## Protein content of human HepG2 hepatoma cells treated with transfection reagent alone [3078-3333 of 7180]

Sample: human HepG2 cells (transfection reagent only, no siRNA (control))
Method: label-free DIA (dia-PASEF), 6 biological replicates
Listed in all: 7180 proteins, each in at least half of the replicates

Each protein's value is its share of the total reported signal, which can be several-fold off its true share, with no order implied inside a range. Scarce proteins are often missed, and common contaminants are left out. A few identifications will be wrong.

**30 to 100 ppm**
Acyl-CoA-binding domain-containing protein 5 (ACBD5) [Q5T8D3]; Malonate--CoA ligase ACSF3, mitochondrial (ACSF3) [Q4G176]; Actin-related protein 10 (ACTR10) [Q9NZ32]; LIM domain-containing protein ajuba (AJUBA) [Q96IF1]; Brefeldin A-inhibited guanine nucleotide-exchange protein 2 (ARFGEF2) [Q9Y6D5]; AT-rich interactive domain-containing protein 1B (ARID1B) [Q8NFD5]; ADP-ribosylation factor-like protein 3 (ARL3) [P36405]; Armadillo repeat-containing protein 1 (ARMC1) [Q9NVT9]; Armadillo repeat-containing X-linked protein 3 (ARMCX3) [Q9UH62]; ATPase inhibitor, mitochondrial (ATP5IF1) [Q9UII2]; V-type proton ATPase subunit d 1 (ATP6V0D1) [P61421]; Aurora kinase A (AURKA) [O14965]; Pre-mRNA-splicing factor SPF27 (BCAS2) [O75934]; D-beta-hydroxybutyrate dehydrogenase, mitochondrial (BDH1) [Q02338]; Dehydrogenase/reductase SDR family member 6 (BDH2) [Q9BUT1]; Vesicle transport protein SEC20 (BNIP1) [Q12981]; Nucleosome-remodeling factor subunit BPTF (BPTF) [Q12830]; Bromodomain-containing protein 3 (BRD3) [Q15059]; Bromodomain-containing protein 8 (BRD8) [Q9H0E9].
BRO1 domain-containing protein BROX (BROX) [Q5VW32]; Protein BUD31 homolog (BUD31) [P41223]; Glycoprotein-N-acetylgalactosamine 3-beta-galactosyltransferase 1 (C1GALT1) [Q9NS00]; Core-binding factor subunit beta (CBFB) [Q13951]; E3 SUMO-protein ligase CBX4 (CBX4) [O00257]; Chromobox protein homolog 8 (CBX8) [Q9HC52]; Mitochondrial potassium channel (CCDC51) [Q96ER9]; CCN family member 2 (CCN2) [P29279]; Cell division cycle protein 27 homolog (CDC27) [P30260]; Cyclin-dependent kinase 6 (CDK6) [Q00534]; Phosphatidate cytidylyltransferase 2 (CDS2) [O95674]; CCAAT/enhancer-binding protein alpha (CEBPA) [P49715]; Complement factor I (CFI) [P05156]; Chromodomain-helicase-DNA-binding protein 7 (CHD7) [Q9P2D1]; Charged multivesicular body protein 2b (CHMP2B) [Q9UQN3]; Carbohydrate sulfotransferase 13 (CHST13) [Q8NET6]; Claudin-6 (CLDN6) [P56747]; Citramalyl-CoA lyase, mitochondrial (CLYBL) [Q8N0X4]; N-acylneuraminate cytidylyltransferase (CMAS) [Q8NFW8].
CCR4-NOT transcription complex subunit 10 (CNOT10) [Q9H9A5]; Conserved oligomeric Golgi complex subunit 1 (COG1) [Q8WTW3]; Conserved oligomeric Golgi complex subunit 4 (COG4) [Q9H9E3]; COP9 signalosome complex subunit 8 (COPS8) [Q99627]; Casein kinase I isoform delta (CSNK1D) [P48730]; Transcriptional repressor CTCF (CTCF) [P49711]; CTP synthase 2 (CTPS2) [Q9NRF8]; Cullin-4B (CUL4B) [Q13620]; Spliceosome-associated protein CWC27 homolog (CWC27) [Q6UX04]; D-2-hydroxyglutarate dehydrogenase, mitochondrial (D2HGDH) [Q8N465]; Dephospho-CoA kinase domain-containing protein (DCAKD) [Q8WVC6]; m7GpppX diphosphatase (DCPS) [Q96C86]; Dynactin subunit 3 (DCTN3) [O75935]; Probable ATP-dependent RNA helicase DDX20 (DDX20) [Q9UHI6]; Derlin-1 (DERL1) [Q9BUN8]; Diacylglycerol O-acyltransferase 1 (DGAT1) [O75907]; Short-chain dehydrogenase/reductase 3 (DHRS3) [O75911]; ATP-dependent RNA helicase DHX8 (DHX8) [Q14562]; Disco-interacting protein 2 homolog B (DIP2B) [Q9P265].
DNA methyltransferase 1-associated protein 1 (DMAP1) [Q9NPF5]; Dynein light chain Tctex-type 1 (DYNLT1) [P63172]; ELMO domain-containing protein 2 (ELMOD2) [Q8IZ81]; Very long chain fatty acid elongase 1 (ELOVL1) [Q9BW60]; Very long chain fatty acid elongase 2 (ELOVL2) [Q9NXB9]; Endonuclease domain-containing 1 protein (ENDOD1) [O94919]; Endonuclease G, mitochondrial (ENDOG) [Q14249]; Beta-enolase (ENO3) [P13929]; Band 4.1-like protein 1 (EPB41L1) [Q9H4G0]; Bifunctional epoxide hydrolase 2 (EPHX2) [P34913]; Epsin-1 (EPN1) [Q9Y6I3]; Epithelial splicing regulatory protein 2 (ESRP2) [Q9H6T0]; Protein FAM8A1 (FAM8A1) [Q9UBU6]; Protein FAM91A1 (FAM91A1) [Q658Y4]; Phenylalanine--tRNA ligase, mitochondrial (FARS2) [O95363]; Fibroblast growth factor receptor 4 (FGFR4) [P22455]; Acyl-coenzyme A diphosphatase FITM2 (FITM2) [Q8N6M3]; Ketosamine-3-kinase (FN3KRP) [Q9HA64]; Forkhead box protein P1 (FOXP1) [Q9H334].
GTPase-activating protein and VPS9 domain-containing protein 1 (GAPVD1) [Q14C86]; ARF GTPase-activating protein GIT1 (GIT1) [Q9Y2X7]; Golgi integral membrane protein 4 (GOLIM4) [O00461]; Golgi phosphoprotein 3 (GOLPH3) [Q9H4A6]; Glypican-6 (GPC6) [Q9Y625]; Progranulin (GRN) [P28799]; Transcription initiation factor IIB (GTF2B) [Q00403]; HBS1-like protein (HBS1L) [Q9Y450]; Holocytochrome c-type synthase (HCCS) [P53701]; HEAT repeat-containing protein 3 (HEATR3) [Q7Z4Q2]; High mobility group protein 20A (HMG20A) [Q9NP66]; High mobility group nucleosome-binding domain-containing protein 3 (HMGN3) [Q15651]; Hippocalcin-like protein 1 (HPCAL1) [P37235]; Heat shock 70 kDa protein 1-like (HSPA1L) [P34931]; Hsp70-binding protein 1 (HSPBP1) [Q9NZL4]; Integrator complex subunit 11 (INTS11) [Q5TA45]; Integrator complex subunit 13 (INTS13) [Q9NVM9]; Interferon regulatory factor 2-binding protein 1 (IRF2BP1) [Q8IU81]; Pre-mRNA-splicing factor ISY1 homolog (ISY1) [Q9ULR0].
E3 ubiquitin-protein ligase Itchy homolog (ITCH) [Q96J02]; Integrin beta-5 (ITGB5) [P18084]; Inositol 1,4,5-trisphosphate-gated calcium channel ITPR2 (ITPR2) [Q14571]; KH domain-containing, RNA-binding, signal transduction-associated protein 3 (KHDRBS3) [O75525]; Ketohexokinase (KHK) [P50053]; Kinesin-like protein KIF2A (KIF2A) [O00139]; DNA/RNA-binding protein KIN17 (KIN) [O60870]; Kynurenine--oxoglutarate transaminase 3 (KYAT3) [Q6YP21]; Ragulator complex protein LAMTOR2 (LAMTOR2) [Q9Y2Q5]; Leucine carboxyl methyltransferase 1 (LCMT1) [Q9UIC8]; Low-density lipoprotein receptor (LDLR) [P01130]; Lysophosphatidylcholine acyltransferase 2 (LPCAT2) [Q7L5N7]; Protein LSM14 homolog A (LSM14A) [Q8ND56]; Leucine zipper protein 1 (LUZP1) [Q86V48]; Lysophospholipase-like protein 1 (LYPLAL1) [Q5VWZ2]; E3 ubiquitin-protein transferase MAEA (MAEA) [Q7L5Y9]; Endoplasmic reticulum mannosyl-oligosaccharide 1,2-alpha-mannosidase (MAN1B1) [Q9UKM7]; Beta-mannosidase (MANBA) [O00462]; Dual specificity mitogen-activated protein kinase kinase 4 (MAP2K4) [P45985].
Mapk-regulated corepressor-interacting protein 1 (MCRIP1) [C9JLW8]; Mediator of DNA damage checkpoint protein 1 (MDC1) [Q14676]; Magnesium-dependent phosphatase 1 (MDP1) [Q86V88]; MTOR-associated protein MEAK7 (MEAK7) [Q6P9B6]; Mediator of RNA polymerase II transcription subunit 20 (MED20) [Q9H944]; Mediator of RNA polymerase II transcription subunit 24 (MED24) [O75448]; MOB-like protein phocein (MOB4) [Q9Y3A3]; DNA-3-methyladenine glycosylase (MPG) [P29372]; MRG/MORF4L-binding protein (MRGBP) [Q9NV56]; Large ribosomal subunit protein bL20m (MRPL20) [Q9BYC9]; Small ribosomal subunit protein bS21m (MRPS21) [P82921]; Methylsterol monooxygenase 1 (MSMO1) [Q15800]; 5-taurinomethyluridine-[tRNA] synthase subunit MTO1, mitochondrial (MTO1) [Q9Y2Z2]; c-Myc-binding protein (MYCBP) [Q99417]; Probable N-acetyltransferase 14 (NAT14) [Q8WUY8]; Condensin complex subunit 3 (NCAPG) [Q9BPX3]; Nuclear receptor coactivator 4 (NCOA4) [Q13772]; Nuclear receptor corepressor 2 (NCOR2) [Q9Y618]; Natural cytotoxicity triggering receptor 3 ligand 1 (NCR3LG1) [Q68D85].
Nucleoporin NDC1 (NDC1) [Q9BTX1]; Protein arginine methyltransferase NDUFAF7, mitochondrial (NDUFAF7) [Q7L592]; NADH dehydrogenase [ubiquinone] 1 subunit C2 (NDUFC2) [O95298]; Adaptin ear-binding coat-associated protein 2 (NECAP2) [Q9NVZ3]; Negative elongation factor A (NELFA) [Q9H3P2]; Negative elongation factor B (NELFB) [Q8WX92]; Negative elongation factor C/D (NELFCD) [Q8IXH7]; NF-kappa-B-repressing factor (NKRF) [O15226]; Nicotinamide/nicotinic acid mononucleotide adenylyltransferase 1 (NMNAT1) [Q9HAN9]; Nucleolar complex protein 4 homolog (NOC4L) [Q9BVI4]; Nitric oxide synthase-interacting protein (NOSIP) [Q9Y314]; Diphosphoinositol polyphosphate phosphohydrolase 1 (NUDT3) [O95989]; Occludin (OCLN) [Q16625]; Protein O-GlcNAcase (OGA) [O60502]; tRNA N6-adenosine threonylcarbamoyltransferase (OSGEP) [Q9NPF4]; Osteoclast-stimulating factor 1 (OSTF1) [Q92882]; PCNA-associated factor (PCLAF) [Q15004]; Phosphorylated adapter RNA export protein (PHAX) [Q9H814]; GPI-anchor transamidase (PIGK) [Q92643].
Group XIIB secretory phospholipase A2-like protein (PLA2G12B) [Q9BX93]; Pleckstrin homology domain-containing family A member 6 (PLEKHA6) [Q9Y2H5]; Plastin-1 (PLS1) [Q14651]; Xaa-Arg dipeptidase (PM20D2) [Q8IYS1]; DNA polymerase delta catalytic subunit (POLD1) [P28340]; DNA-directed RNA polymerase III subunit RPC4 (POLR3D) [P05423]; DNA-directed RNA polymerase III subunit RPC6 (POLR3F) [Q9H1D9]; DNA-directed RNA polymerase, mitochondrial (POLRMT) [O00411]; Serine/threonine-protein phosphatase 4 catalytic subunit (PPP4C) [P60510]; Serine/threonine-protein phosphatase 4 regulatory subunit 3B (PPP4R3B) [Q5MIZ7]; Peptidylprolyl isomerase domain and WD repeat-containing protein 1 (PPWD1) [Q96BP3]; 5'-AMP-activated protein kinase catalytic subunit alpha-1 (PRKAA1) [Q13131]; Protein kinase C delta type (PRKCD) [Q05655]; Pre-mRNA-splicing factor 38A (PRPF38A) [Q8NAV1]; Proline-rich protein 3 (PRR3) [P79522]; Protein tyrosine phosphatase type IVA 1 (PTP4A1) [Q93096]; Tyrosine-protein phosphatase non-receptor type 23 (PTPN23) [Q9H3S7]; Receptor-type tyrosine-protein phosphatase kappa (PTPRK) [Q15262]; Rab3 GTPase-activating protein catalytic subunit (RAB3GAP1) [Q15042].
Geranylgeranyl transferase type-2 subunit alpha (RABGGTA) [Q92696]; Rab-like protein 3 (RABL3) [Q5HYI8]; RNA-binding protein 5 (RBM5) [P52756]; Retinol dehydrogenase 14 (RDH14) [Q9HBH5]; Chaperone Ric-8A (RIC8A) [Q9NPQ8]; Regulator of microtubule dynamics protein 1 (RMDN1) [Q96DB5]; Ribonuclease T2 (RNASET2) [O00584]; RNA polymerase II-associated protein 3 (RPAP3) [Q9H6T3]; Rhotekin (RTKN) [Q9BST9]; RUS family member 1 (RUSF1) [Q96GQ5]; Histone deacetylase complex subunit SAP130 (SAP130) [Q9H0E3]; Sec1 family domain-containing protein 2 (SCFD2) [Q8WU76]; Retinoid-inducible serine carboxypeptidase (SCPEP1) [Q9HB40]; Syndecan-4 (SDC4) [P31431]; Signal peptidase complex catalytic subunit SEC11C (SEC11C) [Q9BY50]; Protein transport protein Sec23B (SEC23B) [Q15437]; Protein transport protein Sec24B (SEC24B) [O95487]; Sentrin-specific protease 3 (SENP3) [Q9H4L4]; Serpin B9 (SERPINB9) [P50453].
Sideroflexin-3 (SFXN3) [Q9BWM7]; E3 ubiquitin-protein ligase SHPRH (SHPRH) [Q149N8]; Superkiller complex protein 2 (SKIC2) [Q15477]; Solute carrier family 2, facilitated glucose transporter member 2 (SLC2A2) [P11168]; Sodium-coupled neutral amino acid transporter 3 (SLC38A3) [Q99624]; Probable RNA polymerase II nuclear localization protein SLC7A6OS (SLC7A6OS) [Q96CW6]; SWI/SNF-related matrix-associated actin-dependent regulator of chromatin subfamily D member 1 (SMARCD1) [Q96GM5]; Nonsense-mediated mRNA decay factor SMG9 (SMG9) [Q9H0W8]; Synaptosomal-associated protein 29 (SNAP29) [O95721]; Smad nuclear-interacting protein 1 (SNIP1) [Q8TAD8]; U4/U6.U5 small nuclear ribonucleoprotein 27 kDa protein (SNRNP27) [Q8WVK2]; Sorting nexin-12 (SNX12) [Q9UMY4]; Sorting nexin-27 (SNX27) [Q96L92]; Sorting nexin-9 (SNX9) [Q9Y5X1]; Sortilin-related receptor (SORL1) [Q92673]; Spermatogenesis-associated protein 20 (SPATA20) [Q8TB22]; Serine palmitoyltransferase 3 (SPTLC3) [Q9NUV7]; Serum response factor-binding protein 1 (SRFBP1) [Q8NEF9]; Signal recognition particle 19 kDa protein (SRP19) [P09132].
Signal transducing adapter molecule 1 (STAM) [Q92783]; StAR-related lipid transfer protein 7, mitochondrial (STARD7) [Q9NQZ5]; Syntaxin-12 (STX12) [Q86Y82]; Sin3 histone deacetylase corepressor complex component SDS3 (SUDS3) [Q9H7L9]; Succinyl-CoA:glutarate CoA-transferase (SUGCT) [Q9HAC7]; Formylglycine-generating enzyme (SUMF1) [Q8NBK3]; E3 ubiquitin-protein ligase synoviolin (SYVN1) [Q86TM6]; Tax1-binding protein 1 (TAX1BP1) [Q86VP1]; Tuftelin-interacting protein 11 (TFIP11) [Q9UBB9]; Tissue factor pathway inhibitor (TFPI) [P10646]; Thrombospondin-1 (THBS1) [P07996]; THO complex subunit 7 (THOC7) [Q6I9Y2]; Fructose-2,6-bisphosphatase TIGAR (TIGAR) [Q9NQ88]; Thymidine kinase, cytosolic (TK1) [P04183]; Putative divalent cation/proton antiporter TMEM165 (TMEM165) [Q9HC07]; Transmembrane protein 201 (TMEM201) [Q5SNT2]; Transmembrane protein 205 (TMEM205) [Q6UW68]; Transmembrane protein 33 (TMEM33) [P57088]; Mitochondrial import receptor subunit TOM22 homolog (TOMM22) [Q9NS69].
TP53-binding protein 1 (TP53BP1) [Q12888]; TraB domain-containing protein (TRABD) [Q9H4I3]; E3 ubiquitin-protein ligase TRIM56 (TRIM56) [Q9BRZ2]; Pachytene checkpoint protein 2 homolog (TRIP13) [Q15645]; tRNA (guanine(26)-N(2))-dimethyltransferase (TRMT1) [Q9NXH9]; tRNA (guanine(37)-N(1))-methyltransferase (TRMT5) [Q32P41]; Trophinin (TRO) [Q12816]; Pseudouridylate synthase TRUB2, mitochondrial (TRUB2) [O95900]; Tetraspanin-6 (TSPAN6) [O43657]; Tetratricopeptide repeat protein 4 (TTC4) [O95801]; UbiA prenyltransferase domain-containing protein 1 (UBIAD1) [Q9Y5Z9]; Ubiquitin-like protein 4A (UBL4A) [P11441]; Ubiquitin-fold modifier-conjugating enzyme 1 (UFC1) [Q9Y3C8]; UDP-glucuronosyltransferase 2B7 (UGT2B7) [P16662]; Protein unc-119 homolog B (UNC119B) [A6NIH7]; Cytochrome b-c1 complex subunit 9 (UQCR10) [Q9UDW1]; Nucleolar pre-ribosomal-associated protein 1 (URB1) [O60287]; Ubiquitin carboxyl-terminal hydrolase 11 (USP11) [P51784]; Protein VAC14 homolog (VAC14) [Q08AM6].
Valine--tRNA ligase, mitochondrial (VARS2) [Q5ST30]; Vacuolar ATPase assembly protein VMA12 (VMA12) [Q8N511]; WD repeat-containing protein 70 (WDR70) [Q9NW82]; Xaa-Pro aminopeptidase 1 (XPNPEP1) [Q9NQW7]; DNA repair protein XRCC4 (XRCC4) [Q13426]; Splicing factor YJU2 (YJU2) [Q9BW85]; YTH domain-containing family protein 1 (YTHDF1) [Q9BYJ9]; Zinc finger protein 106 (ZNF106) [Q9H2Y7]; Zinc finger protein 593 (ZNF593) [O00488].